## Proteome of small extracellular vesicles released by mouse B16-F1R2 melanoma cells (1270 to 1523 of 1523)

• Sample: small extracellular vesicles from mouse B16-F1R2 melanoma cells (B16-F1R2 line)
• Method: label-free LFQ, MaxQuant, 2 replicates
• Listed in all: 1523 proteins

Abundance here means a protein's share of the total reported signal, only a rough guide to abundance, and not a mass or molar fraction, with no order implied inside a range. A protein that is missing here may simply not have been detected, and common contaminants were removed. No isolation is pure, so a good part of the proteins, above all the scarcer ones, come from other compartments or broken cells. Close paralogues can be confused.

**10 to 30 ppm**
Gene	Name	Usual location
Abcg2	Broad substrate specificity ATP-binding cassette transporter ABCG2	cell membrane and apical cell membrane
Acvr1b	Activin receptor type-1B	cell membrane
Agl	Glycogen debranching enzyme	
Akt1	RAC-alpha serine/threonine-protein kinase	cytoplasm and nucleus
Aldh1a7	Aldehyde dehydrogenase, cytosolic 1	cytoplasm
Arf2	ADP-ribosylation factor 2	Golgi
Arl8a	ADP-ribosylation factor-like protein 8A	late endosome membrane and lysosome
Atp5po	ATP synthase peripheral stalk subunit OSCP, mitochondrial	mitochondrion
Atxn10	Ataxin-10	cytoplasm and perinuclear region
B2m	Beta-2-microglobulin	secreted
Bag6	Large proline-rich protein BAG6	cytoplasm and cytosol
Bax	Apoptosis regulator BAX	mitochondrion and cytoplasm
Bhmt/Bhmt2	Betaine--homocysteine S-methyltransferase 1	cytoplasm and cytosol
Calcoco1	Calcium-binding and coiled-coil domain-containing protein 1	cytoplasm and nucleus
Calhm2	Calcium homeostasis modulator protein 2	cell membrane
Cdc37	Hsp90 co-chaperone Cdc37	cytoplasm
Col15a1	Collagen alpha-1(XV) chain	secreted and extracellular space
Col5a1	Collagen alpha-1(V) chain	secreted and extracellular space
Cox4i1	Cytochrome c oxidase subunit 4 isoform 1, mitochondrial	mitochondrion
Crabp2	Cellular retinoic acid-binding protein 2	cytoplasm and endoplasmic reticulum
Creg1	Protein CREG1	secreted
Crip2	Cysteine-rich protein 2	
Crk	Adapter molecule crk	cytoplasm and cell membrane
Cttn	Src substrate cortactin	cytoplasm and cytoskeleton
Daam2	Disheveled-associated activator of morphogenesis 2	
Ddost	Dolichyl-diphosphooligosaccharide--protein glycosyltransferase 48 kDa subunit	endoplasmic reticulum
Ddx1	ATP-dependent RNA helicase DDX1	nucleus and cytoplasm
Dlg5	Disks large homolog 5	cell junction and cell membrane
Dpyd	Dihydropyrimidine dehydrogenase [NADP(+)]	cytoplasm
Dusp3	Dual specificity protein phosphatase 3	nucleus and cytoplasm
Eif3h	Eukaryotic translation initiation factor 3 subunit H	cytoplasm
Eif3l	Eukaryotic translation initiation factor 3 subunit L	cytoplasm
Epb41l4a	Band 4.1-like protein 4A	cytoplasm and cytoskeleton
Etfa	Electron transfer flavoprotein subunit alpha, mitochondrial	mitochondrion
FAM120A	Constitutive coactivator of PPAR-gamma-like protein 1	cytoplasm and cell membrane
Fdps	Farnesyl pyrophosphate synthase	cytoplasm
Gart	Trifunctional purine biosynthetic protein adenosine-3	
Glod4	Glyoxalase domain-containing protein 4	mitochondrion
Gne	Bifunctional UDP-N-acetylglucosamine 2-epimerase/N-acetylmannosamine kinase	cytoplasm and cytosol
Golim4	Golgi integral membrane protein 4	Golgi and endosome membrane
Gsk3b	Glycogen synthase kinase-3 beta	cytoplasm and nucleus
H2az2/H2az1	Histone H2A.V	nucleus and chromosome
Hadha	Trifunctional enzyme subunit alpha, mitochondrial	mitochondrion
Hnrnpa1	Heterogeneous nuclear ribonucleoprotein A1	nucleus and cytoplasm
Hnrnpl	Heterogeneous nuclear ribonucleoprotein L	nucleus and nucleoplasm
Idh3a	Isocitrate dehydrogenase [NAD] subunit alpha, mitochondrial	mitochondrion
Ipo5	Importin-5	cytoplasm and nucleus
Josd1	Josephin-1	cell membrane and cytoplasm
Lamb1	Laminin subunit beta-1	secreted and extracellular space
Lars1	Leucine--tRNA ligase, cytoplasmic	cytoplasm
Lipa	Lysosomal acid lipase/cholesteryl ester hydrolase	lysosome
Lrrc8d	Volume-regulated anion channel subunit LRRC8D	cell membrane and endoplasmic reticulum
Lypla2	Acyl-protein thioesterase 2	cytoplasm
Macroh2a1/Macroh2a2	Core histone macro-H2A.1	nucleus and chromosome
Marchf8	E3 ubiquitin-protein ligase MARCHF8	Golgi and endoplasmic reticulum
Mdfic	MyoD family inhibitor domain-containing protein	cytoplasm and secreted
Myom3	Myomesin-3	cytoplasm and myofibril
Naca	Nascent polypeptide-associated complex subunit alpha	cytoplasm and nucleus
Nedd8	Ubiquitin-like protein NEDD8	nucleus
Niban2	Protein Niban 2	cytoplasm and cytosol
Npr2	Atrial natriuretic peptide receptor 2	cell membrane
Oas1a	2'-5'-oligoadenylate synthase 1A	cytoplasm and mitochondrion
Orai1	Calcium release-activated calcium channel protein 1	cell membrane and basolateral cell membrane
Pa2g4	Proliferation-associated protein 2G4	cytoplasm and nucleus
Pak2	Serine/threonine-protein kinase PAK 2	cytoplasm and nucleus
Plekha1	Pleckstrin homology domain-containing family A member 1	cytoplasm and cell membrane
Plod3	Multifunctional procollagen lysine hydroxylase and glycosyltransferase LH3	rough endoplasmic reticulum and endoplasmic reticulum
Plp1	Myelin proteolipid protein	cell membrane and myelin membrane
Pnkd	Probable thioesterase PNKD	cell membrane and mitochondrion
Ppid	Peptidyl-prolyl cis-trans isomerase D	cytoplasm and nucleus
Prc1	Protein regulator of cytokinesis 1	nucleus and cytoplasm
Psma6	Proteasome subunit alpha type-6	cytoplasm and nucleus
Psmb5	Proteasome subunit beta type-5	cytoplasm and nucleus
Rab17	Ras-related protein Rab-17	recycling endosome membrane and melanosome
Rapsn	43 kDa receptor-associated protein of the synapse	cell membrane and postsynaptic cell membrane
Rars1	Arginine--tRNA ligase, cytoplasmic	cytoplasm and cytosol
Rheb	GTP-binding protein Rheb	endomembrane system and lysosome
Rp2	Protein XRP2	cell membrane and cell projection
Rpl22	Large ribosomal subunit protein eL22	cytoplasm
Rpl30	Large ribosomal subunit protein eL30	cytoplasm
Rpl9	Large ribosomal subunit protein uL6	cytoplasm
Rps19	Small ribosomal subunit protein eS19	cytoplasm and nucleus
Rps20	Small ribosomal subunit protein uS10	cytoplasm
RTRAF	RNA transcription, translation and transport factor protein	nucleus and cytoplasm
S100a16	Protein S100-A16	nucleus and nucleolus
Sar1a/Sar1b	Small COPII coat GTPase SAR1A	endoplasmic reticulum and Golgi
Sec23b	Protein transport protein Sec23B	cytoplasmic vesicle and copii-coated vesicle membrane
Sec23ip	SEC23-interacting protein	cytoplasmic vesicle and copii-coated vesicle membrane
Shcbp1	SHC SH2 domain-binding protein 1	midbody and cytoplasm
Shmt1	Serine hydroxymethyltransferase, cytosolic	cytoplasm
Slc12a9	Solute carrier family 12 member 9	cell membrane and lysosome
Slc5a3	Sodium/myo-inositol cotransporter	apical cell membrane and basolateral cell membrane
Slc9a1	Sodium/hydrogen exchanger 1	cell membrane and basolateral cell membrane
Snrpd3	Small nuclear ribonucleoprotein Sm D3	cytoplasm and cytosol
Snx18	Sorting nexin-18	endomembrane system and endosome membrane
Sord	Sorbitol dehydrogenase	mitochondrion and cell projection
Spast	Spastin	membrane and endoplasmic reticulum
Srsf1	Serine/arginine-rich splicing factor 1	cytoplasm and nucleus
Tardbp	TAR DNA-binding protein 43	nucleus and cytoplasm
Tax1bp3	Tax1-binding protein 3	cytoplasm and nucleus
Timp3	Metalloproteinase inhibitor 3	secreted and extracellular space
Tmed4	Transmembrane emp24 domain-containing protein 4	endoplasmic reticulum
Tom1l2	TOM1-like protein 2	
Trip12	E3 ubiquitin-protein ligase TRIP12	nucleus and nucleoplasm
Tulp3	Tubby-related protein 3	nucleus and cell membrane
Txnl1	Thioredoxin-like protein 1	cytoplasm and nucleus
Txnrd1	Thioredoxin reductase 1, cytoplasmic	cytoplasm
Usp6nl	USP6 N-terminal-like protein	Golgi and cytoplasmic vesicle
Vps13c	Intermembrane lipid transfer protein VPS13C	mitochondrion and lipid droplet
Vps26b	Vacuolar protein sorting-associated protein 26B	cytoplasm and membrane
Ybx3	Y-box-binding protein 3	cytoplasm and nucleus

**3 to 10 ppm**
Gene	Name	Usual location
1700003F12Rik	Bcl-2-like protein	
Abcf2	ATP-binding cassette sub-family F member 2	
Abhd12	Lysophosphatidylserine lipase ABHD12	endoplasmic reticulum and mitochondrion
Acsl4	Long-chain-fatty-acid--CoA ligase 4	mitochondrion and peroxisome
Adamtsl4	ADAMTS-like protein 4	secreted and extracellular space
Ankh	Mineralization regulator ANKH	cell membrane
Arl3	ADP-ribosylation factor-like protein 3	Golgi and cytoplasm
Arsb	Arylsulfatase B	lysosome and cell surface
Atp2a1/Atp2a2	Sarcoplasmic/endoplasmic reticulum calcium ATPase 1	endoplasmic reticulum and sarcoplasmic reticulum membrane
Atp5pd	ATP synthase peripheral stalk subunit d, mitochondrial	mitochondrion
Bltp1	Bridge-like lipid transfer protein family member 1	cell membrane and endoplasmic reticulum
Bpnt1	3'(2'),5'-bisphosphate nucleotidase 1	
C1qbp	Complement component 1 Q subcomponent-binding protein, mitochondrial	mitochondrion and nucleus
Camk2d	Calcium/calmodulin-dependent protein kinase type II subunit delta	cell membrane and sarcolemma
Cask	Peripheral plasma membrane protein CASK	nucleus and cytoplasm
Cd99l2	CD99 antigen-like protein 2	cell membrane and cell junction
Cdc42bpb	Serine/threonine-protein kinase MRCK beta	cytoplasm and cell membrane
Celsr2	Cadherin EGF LAG seven-pass G-type receptor 2	cell membrane
Cmbl	Carboxymethylenebutenolidase homolog	cytoplasm and cytosol
Cnn3	Calponin-3	
Col1a1	Collagen alpha-1(I) chain	secreted and extracellular space
Colgalt1	Procollagen galactosyltransferase 1	endoplasmic reticulum
Cox5a	Cytochrome c oxidase subunit 5A, mitochondrial	mitochondrion
Cpne1	Copine-1	nucleus and cytoplasm
Cul3	Cullin-3	nucleus and Golgi
Cyp51a1	Lanosterol 14-alpha demethylase	endoplasmic reticulum and microsome membrane
Dab2	Disabled homolog 2	cytoplasmic vesicle and clathrin-coated vesicle membrane
Ddx20	Probable ATP-dependent RNA helicase DDX20	cytoplasm and nucleus
Dlst	Dihydrolipoyllysine-residue succinyltransferase component of 2-oxoglutarate dehydrogenase complex, mitochondrial	mitochondrion and nucleus
Dtx2	Probable E3 ubiquitin-protein ligase DTX2	cytoplasm and nucleus
Efcab14	EF-hand calcium-binding domain-containing protein 14	
Egfl7	Epidermal growth factor-like protein 7	secreted and extracellular space
Eif3i	Eukaryotic translation initiation factor 3 subunit I	cytoplasm
Eif4g1	Eukaryotic translation initiation factor 4 gamma 1	cytoplasm and nucleus
Enpp4	Bis(5'-adenosyl)-triphosphatase enpp4	cell membrane
Enpp5	Ectonucleotide pyrophosphatase/phosphodiesterase family member 5	secreted and membrane
Epb41	Protein 4.1	nucleus and cytoplasm
Epdr1	Mammalian ependymin-related protein 1	lysosome and secreted
Epn2	Epsin-2	cytoplasm
Evc2	Limbin	cell membrane and cytoplasm
Gba1	Lysosomal acid glucosylceramidase	lysosome
Gca	Grancalcin	cytoplasm and cytoplasmic granule membrane
Glg1	Golgi apparatus protein 1	cell membrane and Golgi
Glud1	Glutamate dehydrogenase 1, mitochondrial	mitochondrion and endoplasmic reticulum
Gnpat	Dihydroxyacetone phosphate acyltransferase	peroxisome
Gspt1	Eukaryotic peptide chain release factor GTP-binding subunit ERF3A	
Gstm2/Gstm4	Glutathione S-transferase Mu 2	cytoplasm
H1-0	Histone H1.0	nucleus and chromosome
Hadhb	Trifunctional enzyme subunit beta, mitochondrial	mitochondrion and endoplasmic reticulum
Hip1	Huntingtin-interacting protein 1	cytoplasm and nucleus
Hnrnpab	Heterogeneous nuclear ribonucleoprotein A/B	nucleus and cytoplasm
Hnrnpf	Heterogeneous nuclear ribonucleoprotein F	nucleus and nucleoplasm
Hprt1	Hypoxanthine-guanine phosphoribosyltransferase	cytoplasm
Idh2	Isocitrate dehydrogenase [NADP], mitochondrial	mitochondrion
Igbp1	Immunoglobulin-binding protein 1	cytoplasm
Il2rg	Cytokine receptor common subunit gamma	cell membrane and cell surface
Ilf2	Interleukin enhancer-binding factor 2	nucleus and nucleolus
Insr	Insulin receptor	cell membrane and recycling endosome membrane
Itgb5	Integrin beta-5	cell membrane
Keap1	Kelch-like ECH-associated protein 1	cytoplasm and nucleus
Kif20a	Kinesin-like protein KIF20A	Golgi and cytoplasm
Klc1	Kinesin light chain 1	cell projection and growth cone
Lasp1	LIM and SH3 domain protein 1	cytoplasm and cell cortex
Lima1	LIM domain and actin-binding protein 1	cytoplasm and cell junction
Lypla1	Acyl-protein thioesterase 1	cytoplasm and cell membrane
Maged1	Melanoma-associated antigen D1	nucleus and cytoplasm
Marchf5	E3 ubiquitin-protein ligase MARCHF5	mitochondrion and endoplasmic reticulum
Mark3/Mark4/Mark2/…	MAP/microtubule affinity-regulating kinase 3	cell membrane and cell projection
Mdfi	MyoD family inhibitor	nucleus and cytoplasm
Mfsd6	Major facilitator superfamily domain-containing protein 6	
Mical3	[F-actin]-monooxygenase MICAL3	cytoplasm and cell cortex
Mindy3	Ubiquitin carboxyl-terminal hydrolase MINDY-3	nucleus
Mtco2	Cytochrome c oxidase subunit 2	mitochondrion
Mthfd1l	Monofunctional C1-tetrahydrofolate synthase, mitochondrial	mitochondrion
Mybbp1a	Myb-binding protein 1A	nucleus and nucleolus
Myo1e	Unconventional myosin-Ie	cytoplasm and cell junction
Napepld	N-acyl-phosphatidylethanolamine-hydrolyzing phospholipase D	Golgi and early endosome membrane
Ncl	Nucleolin	nucleus and nucleolus
Nhlrc3	NHL repeat-containing protein 3	
Npc2	NPC intracellular cholesterol transporter 2	secreted and endoplasmic reticulum
Nsf	Vesicle-fusing ATPase	cytoplasm
Ostf1	Osteoclast-stimulating factor 1	cytoplasm
Paics	Bifunctional phosphoribosylaminoimidazole carboxylase/phosphoribosylaminoimidazole succinocarboxamide synthetase	
Pard3	Partitioning defective 3 homolog	
Pcolce	Procollagen C-endopeptidase enhancer 1	secreted
Pip5k1a/Pip5k1b/Pip5k1c	Phosphatidylinositol 4-phosphate 5-kinase type-1 alpha	cell membrane and cytoplasm
Plcb3	1-phosphatidylinositol 4,5-bisphosphate phosphodiesterase beta-3	cytoplasm and membrane
Plekho1	Pleckstrin homology domain-containing family O member 1	cell membrane and nucleus
Ppib	Peptidyl-prolyl cis-trans isomerase B	endoplasmic reticulum and melanosome
Prmt1/Prmt8	Protein arginine N-methyltransferase 1	nucleus and nucleoplasm
Psmb3	Proteasome subunit beta type-3	cytoplasm and nucleus
Psmd4	26S proteasome non-ATPase regulatory subunit 4	
Rab31	Ras-related protein Rab-31	early endosome and Golgi
Rab43	Ras-related protein Rab-43	cytoplasmic vesicle and phagosome
Rad23b	UV excision repair protein RAD23 homolog B	nucleus and cytoplasm
Rfc4	Replication factor C subunit 4	nucleus
Rhoc	Rho-related GTP-binding protein RhoC	cell membrane and cleavage furrow
Rnf217	E3 ubiquitin-protein ligase RNF217	membrane and cytoplasm
Rnpep	Aminopeptidase B	secreted
Rps10	Small ribosomal subunit protein eS10	cytoplasm and nucleus
Rragc/Rragd	Ras-related GTP-binding protein C	cytoplasm and nucleus
Selenbp2/Selenbp1	Selenium-binding protein 2	nucleus and cytoplasm
Sgk3	Serine/threonine-protein kinase Sgk3	cytoplasmic vesicle and early endosome
Shc1	SHC-transforming protein 1	cytoplasm and cell junction
Slc12a6	Solute carrier family 12 member 6	cell membrane and basolateral cell membrane
Slc2a4	Solute carrier family 2, facilitated glucose transporter member 4	cell membrane and endomembrane system
Smpd1	Sphingomyelin phosphodiesterase	lysosome and lipid droplet
Smurf1	E3 ubiquitin-protein ligase SMURF1	cytoplasm and cell membrane
Sorbs1	Sorbin and SH3 domain-containing protein 1	cell junction and adherens junction
Spry1	Protein sprouty homolog 1	cytoplasm and membrane
Srgap2/Srgap1	SLIT-ROBO Rho GTPase-activating protein 2	cell membrane and cell projection
Ssb	Lupus La protein homolog	nucleus
St3gal6	Type 2 lactosamine alpha-2,3-sialyltransferase	Golgi
Stx2	Syntaxin-2	membrane
Tanc1	Protein TANC1	postsynaptic density
Tbc1d15	TBC1 domain family member 15	cytoplasm
Tln2	Talin-2	cytoplasm and cell junction
Tmem43	Transmembrane protein 43	endoplasmic reticulum and nucleus
Tpd52l2	Tumor protein D54	
Tpm4	Tropomyosin alpha-4 chain	cytoplasm and cytoskeleton
Tpra1	Transmembrane protein adipocyte-associated 1	membrane
Trpm7	Transient receptor potential cation channel subfamily M member 7	cell membrane and cytoplasmic vesicle membrane
Tubb2a	Tubulin beta-2A chain	cytoplasm and cytoskeleton
Tufm	Elongation factor Tu, mitochondrial	mitochondrion
Ubash3b	Ubiquitin-associated and SH3 domain-containing protein B	cytoplasm and nucleus
Ube2m	NEDD8-conjugating enzyme Ubc12	
Usp15	Ubiquitin carboxyl-terminal hydrolase 15	cytoplasm and nucleus
Usp33	Ubiquitin carboxyl-terminal hydrolase 33	cytoplasm and perinuclear region
Vapa	Vesicle-associated membrane protein-associated protein A	endoplasmic reticulum and cell membrane
Wasf2	Actin-binding protein WASF2	cytoplasm and cytoskeleton
Zfyve19	Abscission/NoCut checkpoint regulator	cytoplasm and cytoskeleton
Zyx	Zyxin	cytoplasm and cytoskeleton

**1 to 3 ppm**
Gene	Description	Usual location
Ankib1	Ankyrin repeat and IBR domain-containing protein 1	
Basp1	Brain acid soluble protein 1	cell membrane and cell projection
Cs	Citrate synthase, mitochondrial	mitochondrion
Dera	Deoxyribose-phosphate aldolase	cytoplasm and cytoplasmic granule
Hnrnpa2b1	Heterogeneous nuclear ribonucleoproteins A2/B1	nucleus and nucleoplasm
Lhfpl6	LHFPL tetraspan subfamily member 6 protein	membrane
Pdxk	Pyridoxal kinase	cytoplasm and cytosol
Slc2a6	Solute carrier family 2, facilitated glucose transporter member 6	lysosome
Smc4	Structural maintenance of chromosomes protein 4	nucleus and cytoplasm
Vars1	Valine--tRNA ligase	

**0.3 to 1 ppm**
Gene	Name	Usual location
Evc	EvC complex member EVC	cell membrane and cytoplasm